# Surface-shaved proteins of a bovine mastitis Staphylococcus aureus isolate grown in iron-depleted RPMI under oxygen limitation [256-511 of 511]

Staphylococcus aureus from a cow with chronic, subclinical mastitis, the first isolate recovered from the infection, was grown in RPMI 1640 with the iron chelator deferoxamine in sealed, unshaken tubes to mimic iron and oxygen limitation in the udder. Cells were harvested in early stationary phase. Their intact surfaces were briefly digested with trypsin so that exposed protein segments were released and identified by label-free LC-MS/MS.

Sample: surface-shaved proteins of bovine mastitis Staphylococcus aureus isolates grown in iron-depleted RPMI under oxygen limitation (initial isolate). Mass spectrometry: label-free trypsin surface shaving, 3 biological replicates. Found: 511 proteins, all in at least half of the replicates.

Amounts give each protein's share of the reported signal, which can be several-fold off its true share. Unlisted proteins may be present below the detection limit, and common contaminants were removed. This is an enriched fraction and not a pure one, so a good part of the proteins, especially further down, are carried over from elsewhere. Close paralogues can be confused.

rank	gene_or_accession	description	abundance (%)	detected_in
256	EJE56687.1	hypothetical protein Newbould305_1439	0.043	3/3
257	EJE56914.1	anaerobic ribonucleoside triphosphate reductase	0.043	3/3
258	SAB2052c	Probable uridylyltransferase SAB2052c	0.043	3/3
259	folE2	GTP cyclohydrolase FolE2	0.042	3/3
260	purC	Phosphoribosylaminoimidazole-succinocarboxamide synthase	0.042	3/3
261	rpoY	DNA-directed RNA polymerase subunit epsilon	0.041	3/3
262	EJE55999.1	putative lipoprotein	0.041	3/3
263	clpX	ATP-dependent Clp protease ATP-binding subunit ClpX	0.041	3/3
264	ddl	D-alanine--D-alanine ligase	0.041	3/3
265	EJE56774.1	phosphoenolpyruvate-protein phosphatase	0.04	3/3
266	CXU83930.1	Hydroxymethylglutaryl-CoA synthase	0.04	3/3
267	EJE56040.1	acetyl-CoA carboxylase biotin carboxyl carrier subunit	0.04	3/3
268	EJE55442.1	hypothetical protein Newbould305_2397	0.04	3/3
269	cysS	Cysteine--tRNA ligase	0.039	3/3
270	EJE57286.1	5-nucleotidase, lipoprotein e(P4) family protein	0.039	3/3
271	prfA	Peptide chain release factor 1	0.039	3/3
272	EJE55212.1	cell-division initiation protein	0.039	3/3
273	nagD	Acid sugar phosphatase	0.039	3/3
274	EJE55567.1	hypothetical protein Newbould305_1835	0.039	3/3
275	EJE55622.1	hypothetical protein Newbould305_1890	0.039	3/3
276	sarR	HTH-type transcriptional regulator SarR	0.038	3/3
277	EJE55216.1	cell division protein	0.038	3/3
278	SAB0618	Probable transcriptional regulatory protein SAB0618	0.038	3/3
279	xpt	Xanthine phosphoribosyltransferase	0.038	3/3
280	SAB2006c	Putative aldehyde dehydrogenase	0.037	3/3
281	isdC	Iron-regulated surface determinant protein C	0.037	3/3
282	pyrR	Bifunctional protein PyrR	0.037	3/3
283	EJE56060.1	aerobactin biosynthesis protein	0.037	3/3
284	glyQS	Glycine--tRNA ligase	0.037	3/3
285	ileS	Isoleucine--tRNA ligase	0.036	3/3
286	EJE57649.1	universal stress protein family protein	0.036	3/3
287	EJE56672.1	MAP domain-containing protein, putative surface protein	0.034	3/3
288	trxA	Thioredoxin	0.034	3/3
289	nadE	NH(3)-dependent NAD(+) synthetase	0.034	3/3
290	folD	Bifunctional protein FolD	0.034	3/3
291	rpsQ	Small ribosomal subunit protein uS17	0.033	3/3
292	cmk	Cytidylate kinase	0.033	3/3
293	SAB2054	UPF0457 protein SAB2054	0.033	3/3
294	gmk	Guanylate kinase	0.033	3/3
295	EJE57024.1	DNA gyrase subunit B	0.033	3/3
296	EJE57258.1	hypothetical protein Newbould305_0829	0.033	3/3
297	EJE56947.1	N-acetylmuramoyl-L-alanine amidase	0.032	3/3
298	CAI81989.1	gamma-hemolysin component A precursor	0.032	3/3
299	EJE56769.1	hypothetical protein Newbould305_1521	0.032	3/3
300	EJE57393.1	hypothetical protein Newbould305_0965	0.032	3/3
301	katA	Catalase	0.031	3/3
302	obg	GTPase Obg	0.03	3/3
303	cspA	Cold shock protein CspA	0.03	3/3
304	EJE56665.1	putative ATP-dependent protease protein	0.03	3/3
305	EJE55346.1	spermidine/putrescine-binding periplasmic protein precursor	0.03	3/3
306	EJE57614.1	bifunctional 3-deoxy-7-phosphoheptulonate synthase/chorismate mutase	0.029	3/3
307	EJE56388.1	hydrolase	0.029	3/3
308	sarA	Transcriptional regulator SarA	0.029	3/3
309	rpmE2	Large ribosomal subunit protein bL31B	0.028	2/3
310	SAB1435c	Putative pyruvate, phosphate dikinase regulatory protein	0.028	3/3
311	pnp	Polyribonucleotide nucleotidyltransferase	0.028	3/3
312	EJE57088.1	siderophore biosynthesis protein	0.028	3/3
313	CAI80201.1	Ser-Asp rich fibrinogen-binding/bone sialoprotein-binding protein	0.028	3/3
314	EJE57103.1	surface protein	0.027	3/3
315	sepF	Cell division protein SepF	0.027	3/3
316	EJE55755.1	hypothetical protein Newbould305_2023	0.027	3/3
317	EJE55603.1	hypothetical protein Newbould305_1871	0.027	3/3
318	EJE56735.1	naphthoate synthase	0.027	3/3
319	EJE57751.1	hypothetical protein Newbould305_0284	0.027	3/3
320	EJE55898.1	ATP-binding ABC transporter protein	0.027	3/3
321	pdp	Pyrimidine-nucleoside phosphorylase	0.027	3/3
322	EJE55330.1	hypothetical protein Newbould305_2485	0.027	3/3
323	EJE55559.1	cell division protein	0.026	3/3
324	EJE57371.1	hypothetical protein Newbould305_0943	0.026	3/3
325	nrdI	Protein NrdI	0.026	3/3
326	hslV	ATP-dependent protease subunit HslV	0.025	3/3
327	EJE57678.1	MutT/nudix family protein	0.025	3/3
328	EJE55102.1	general stress protein 20U	0.025	3/3
329	rpsN	Small ribosomal subunit protein uS14A	0.025	3/3
330	EJE56764.1	phosphoribosylamine--glycine ligase	0.024	3/3
331	CXU79661.1	Thermonuclease	0.024	3/3
332	thyA	Thymidylate synthase	0.024	3/3
333	EJE57048.1	hypothetical protein Newbould305_0618	0.023	3/3
334	dapH	2,3,4,5-tetrahydropyridine-2,6-dicarboxylate N-acetyltransferase	0.023	3/3
335	SAB1090	Uncharacterized protein SAB1090	0.023	3/3
336	CAI81723.1	glucosamine-fructose-6-phosphate aminotransferase	0.023	3/3
337	EJE57432.1	tandem lipoprotein	0.023	3/3
338	EJE55820.1	hypothetical protein Newbould305_2088	0.023	3/3
339	CXU92946.1	putative surface protein	0.023	3/3
340	hslU	ATP-dependent protease ATPase subunit HslU	0.023	3/3
341	SAB0428	Nucleoid-associated protein SAB0428	0.022	3/3
342	EJE55211.1	RNA-binding S4 domain-containing protein	0.022	3/3
343	EJE55205.1	ribose-phosphate pyrophosphokinase	0.022	3/3
344	EJE57712.1	GTP pyrophosphokinase	0.022	3/3
345	EJE56264.1	hypothetical protein Newbould305_1753	0.022	3/3
346	atpH	ATP synthase subunit delta	0.022	3/3
347	CAI81459.1	probable exported protein	0.022	3/3
348	EJE55916.1	hypothetical protein Newbould305_2184	0.021	3/3
349	mnmA	tRNA-specific 2-thiouridylase MnmA	0.021	3/3
350	EJE56042.1	proline dipeptidase	0.021	3/3
351	EJE55491.1	aminopeptidase	0.021	3/3
352	rsbW	Serine-protein kinase RsbW	0.021	3/3
353	hemL1	Glutamate-1-semialdehyde 2,1-aminomutase 1	0.02	3/3
354	EJE56832.1	pyruvate oxidase	0.02	3/3
355	rpoE	Probable DNA-directed RNA polymerase subunit delta	0.02	3/3
356	CXU76626.1	phage protein	0.02	3/3
357	CXU49362.1	Lipoprotein	0.02	3/3
358	EJE57257.1	staphyloxanthin biosynthesis protein	0.02	3/3
359	EJE55486.1	two-component response regulator	0.019	3/3
360	EJE56022.1	6-phosphogluconate dehydrogenase	0.019	3/3
361	EJE56277.1	nitrite reductase	0.019	3/3
362	EJE56510.1	ribonucleotide-diphosphate reductase subunit beta	0.019	3/3
363	EJE57799.1	glucokinase	0.019	3/3
364	EJE57581.1	riboflavin specific deaminase	0.019	3/3
365	xseB	Exodeoxyribonuclease 7 small subunit	0.019	3/3
366	EJE56385.1	iron-binding transport protein	0.019	3/3
367	EJE56323.1	2-amino-3-ketobutyrate coenzyme A ligase	0.018	3/3
368	fabH	Beta-ketoacyl-[acyl-carrier-protein] synthase III	0.018	3/3
369	EJE55258.1	lipoprotein	0.018	3/3
370	EJE55723.1	protease (zinc) protein	0.018	3/3
371	gcvPB	Probable glycine dehydrogenase (decarboxylating) subunit 2	0.018	3/3
372	EJE57492.1	cell cycle regulation protein	0.017	3/3
373	rex	Redox-sensing transcriptional repressor Rex	0.017	3/3
374	EJE56481.1	oxidoreductase	0.017	3/3
375	cshA	DEAD-box ATP-dependent RNA helicase CshA	0.017	3/3
376	EJE57390.1	hypothetical protein Newbould305_0962	0.017	3/3
377	SAB1611c	Putative dipeptidase SAB1611c	0.017	3/3
378	SAB0778	Iron-sulfur cluster assembly SufBD family protein SAB0778	0.017	3/3
379	SAB1283c	Bacilliredoxin SAB1283c	0.017	3/3
380	argR	Arginine repressor	0.017	3/3
381	deoC1/deoC2	Deoxyribose-phosphate aldolase 1	0.017	3/3
382	CXU84132.1	exported protein	0.017	3/3
383	EJE55930.1	methionine sulfoxide reductase A	0.017	3/3
384	EJE55213.1	hypothetical protein Newbould305_2626	0.017	3/3
385	EJE57043.1	5 nucleotidase	0.016	3/3
386	chdC	Coproheme decarboxylase	0.016	3/3
387	thrS	Threonine--tRNA ligase	0.016	3/3
388	SAB2178	Putative 2-hydroxyacid dehydrogenase SAB2178	0.016	3/3
389	CXU87120.1	PurR: transcription regulator associated with purine metabolism	0.016	3/3
390	EJE55353.1	branched-chain alpha-keto acid dehydrogenase subunit E2	0.016	3/3
391	ezrA	Septation ring formation regulator EzrA	0.015	3/3
392	EJE57089.1	siderophore biosynthesis protein	0.015	3/3
393	CXU50250.1	Pyrophosphohydrolase%2C MazG family	0.015	3/3
394	EJE55390.1	SdrH protein	0.015	3/3
395	mutS	DNA mismatch repair protein MutS	0.015	3/3
396	rpoC	DNA-directed RNA polymerase subunit beta'	0.015	3/3
397	EJE55162.1	UDP-N-acetylmuramoylalanyl-D-glutamyl-2,6- diaminopimelate-D-alanyl-D-alanine ligase	0.014	3/3
398	EJE57482.1	DNA-binding protein	0.014	3/3
399	EJE55688.1	succinyl-CoA synthetase subunit alpha	0.014	3/3
400	EJE56422.1	ferrichrome transport ATP-binding protein	0.014	3/3
401	EJE56353.1	phosphomethylpyrimidine kinase	0.014	3/3
402	EJE56500.1	glycine betaine/carnitine/choline ATP-binding ABC transport protein	0.014	3/3
403	EJE57368.1	proton/sodium-glutamate symport protein	0.014	2/3
404	EJE57538.1	hypothetical protein Newbould305_0071	0.014	3/3
405	EJE55215.1	hypoxanthine-guanine phosphoribosyltransferase	0.014	3/3
406	EJE56819.1	sortase	0.014	3/3
407	hchA	Protein/nucleic acid deglycase HchA	0.014	3/3
408	EJE55573.1	pseudouridylate synthase	0.014	3/3
409	pyrF	Orotidine 5'-phosphate decarboxylase	0.014	3/3
410	EJE57068.1	putative lipoprotein	0.014	3/3
411	EJE55523.1	fibrinogen-binding protein	0.013	3/3
412	EJE55110.1	hypothetical protein Newbould305_2654	0.013	3/3
413	EJE55615.1	signal recognition particle protein	0.013	3/3
414	CAI81402.1	hypothetical phage-related protein	0.013	3/3
415	dltA	D-alanine--D-alanyl carrier protein ligase	0.013	3/3
416	fhs	Formate--tetrahydrofolate ligase	0.013	3/3
417	EJE56587.1	nitroreductase family protein	0.013	3/3
418	EJE56329.1	haloacid dehalogenase-like hydrolase	0.012	3/3
419	EJE56305.1	tRNA/rRNA methyltransferase	0.012	3/3
420	lacA	Galactose-6-phosphate isomerase subunit LacA	0.012	3/3
421	murB	UDP-N-acetylenolpyruvoylglucosamine reductase	0.012	3/3
422	EJE55581.1	orotate phosphoribosyltransferase	0.012	3/3
423	EJE56181.1	autolysin E	0.012	3/3
424	EJE57754.1	hypothetical protein Newbould305_0287	0.012	3/3
425	cvfB	Conserved virulence factor B	0.012	3/3
426	EJE55917.1	hypothetical protein Newbould305_2185	0.012	3/3
427	EJE56154.1	molybdate-binding protein	0.012	3/3
428	EJE56203.1	hypothetical protein Newbould305_1692	0.012	3/3
429	alaS	Alanine--tRNA ligase	0.012	3/3
430	EJE55482.1	methionine aminopeptidase	0.012	3/3
431	atpG	ATP synthase gamma chain	0.012	3/3
432	EJE56159.1	ferrichrome-binding protein	0.012	3/3
433	EJE57616.1	catabolite control protein A	0.011	3/3
434	EJE56540.1	excinuclease ABC subunit A	0.011	3/3
435	EJE56009.1	iron transcriptional regulator	0.011	3/3
436	CAI80429.1	probable lipoprotein	0.011	3/3
437	EJE56099.1	adenylate kinase	0.011	3/3
438	EJE56346.1	HAD family hydrolase	0.011	3/3
439	CAI82086.1	D-specific D-2-hydroxyacid dehydrogenase	0.011	3/3
440	SAB0504	Uncharacterized epimerase/dehydratase SAB0504	0.011	3/3
441	EJE56757.1	phosphoribosylformylglycinamidine synthase, purS	0.011	3/3
442	isdH	Iron-regulated surface determinant protein H	0.01	3/3
443	EJE55709.1	hypothetical protein Newbould305_1977	0.01	3/3
444	CXU75927.1	Response regulator of the competence regulon ComE	0.01	3/3
445	EJE57091.1	diaminopimelate decarboxylase protein	0.0099	3/3
446	EJE55453.1	nicotinate phosphoribosyltransferase	0.0096	3/3
447	EJE57225.1	teichoic acid biosynthesis protein B	0.0096	3/3
448	EJE57156.1	pyruvate decarboxylase	0.0095	3/3
449	dtd	D-aminoacyl-tRNA deacylase	0.0095	3/3
450	SAB0888	Serine protease HtrA-like	0.0094	3/3
451	rsmH	Ribosomal RNA small subunit methyltransferase H	0.0092	3/3
452	EJE55828.1	hypothetical protein Newbould305_2096	0.0091	3/3
453	pheS	Phenylalanine--tRNA ligase alpha subunit	0.0089	3/3
454	SAB0719	Nucleotide-binding protein SAB0719	0.0088	3/3
455	EJE56062.1	aerobactin biosynthesis protein	0.0087	3/3
456	SAB1253	Uncharacterized hydrolase SAB1253	0.0086	3/3
457	EJE57497.1	ferrochelatase	0.0086	3/3
458	murA2	UDP-N-acetylglucosamine 1-carboxyvinyltransferase 2	0.0085	3/3
459	CXU93629.1	Phosphatidylinositol-specific phospholipase C	0.0083	3/3
460	EJE55381.1	sucrose-6-phosphate hydrolase	0.0083	3/3
461	EJE55613.1	signal recognition particle protein	0.008	3/3
462	EJE57606.1	endo-1,4-beta-glucanase	0.0079	3/3
463	EJE56456.1	hypothetical protein Newbould305_1208	0.0078	3/3
464	EJE56068.1	zinc-binding alcohol dehydrogenase	0.0078	2/3
465	SAB2252c	Ferredoxin--NADP reductase	0.0078	3/3
466	rny	Ribonuclease Y	0.0077	3/3
467	EJE57338.1	acetyl-CoA acetyltransferase protein	0.0076	3/3
468	SAB1262	TelA-like protein SAB1262	0.0076	3/3
469	EJE55194.1	methionyl-tRNA synthetase	0.0076	3/3
470	CAI81718.1	zinc and cobalt transport repressor protein	0.0075	3/3
471	EJE55479.1	cobyric acid synthase	0.0074	3/3
472	udk	Uridine kinase	0.0073	3/3
473	aroC	Chorismate synthase	0.0073	3/3
474	EJE55740.1	DNA mismatch repair protein	0.0073	2/3
475	CXU76788.1	Uncharacterised protein	0.0071	2/3
476	EJE55831.1	homoserine dehydrogenase	0.0069	3/3
477	EJE57229.1	xylitol dehydrogenase	0.0067	3/3
478	hprK	HPr kinase/phosphorylase	0.0067	2/3
479	EJE57014.1	chromosome partioning ParB family protein	0.0067	3/3
480	SAB0395	Uncharacterized lipoprotein SAB0395	0.0065	3/3
481	arcA	Arginine deiminase	0.0065	3/3
482	femA	Aminoacyltransferase FemA	0.0064	3/3
483	EJE55445.1	aldehyde dehydrogenase	0.0062	3/3
484	murA1	UDP-N-acetylglucosamine 1-carboxyvinyltransferase 1	0.0059	3/3
485	sle1	N-acetylmuramoyl-L-alanine amidase sle1	0.0058	3/3
486	coaE	Dephospho-CoA kinase	0.0057	3/3
487	EJE56752.1	hypothetical protein Newbould305_1504	0.0056	3/3
488	EJE55928.1	phosphotransferase system glucose-specific IIA component	0.0054	3/3
489	tmk	Thymidylate kinase	0.0053	2/3
490	tgt	Queuine tRNA-ribosyltransferase	0.0053	3/3
491	EJE55389.1	hypothetical protein Newbould305_2344	0.005	3/3
492	azoR	FMN-dependent NADH:quinone oxidoreductase	0.0049	2/3
493	EJE55271.1	betaine-carnitine-choline ABC transporter	0.0048	3/3
494	pheT	Phenylalanine--tRNA ligase beta subunit	0.0047	2/3
495	EJE55247.1	hypothetical protein Newbould305_2535	0.0047	2/3
496	EJE55578.1	carbamoyl phosphate synthase small subunit	0.0046	2/3
497	clpP	ATP-dependent Clp protease proteolytic subunit	0.0046	2/3
498	rocA	1-pyrroline-5-carboxylate dehydrogenase	0.0045	2/3
499	ligA	DNA ligase	0.0043	2/3
500	EJE56029.1	2-oxoisovalerate dehydrogenase beta subunit	0.0043	3/3
501	EJE56148.1	molybdopterin biosynthesis protein	0.0039	3/3
502	EJE56198.1	haloacid dehalogenase-like hydrolase	0.0037	3/3
503	EJE55312.1	rRNA methyltransferase	0.0037	3/3
504	lepA	Elongation factor 4	0.0034	2/3
505	EJE56001.1	lipoprotein	0.0032	3/3
506	queC	7-cyano-7-deazaguanine synthase	0.0031	2/3
507	EJE56417.1	penicillin binding protein 4	0.0029	2/3
508	EJE57176.1	RGD-containing lipoprotein	0.0025	2/3
509	EJE57485.1	metallophosphoesterase	0.0023	3/3
510	EJE57050.1	hypothetical protein Newbould305_0620	0.002	2/3
511	CAI79945.1	glycerol ester hydrolase	0.00091	2/3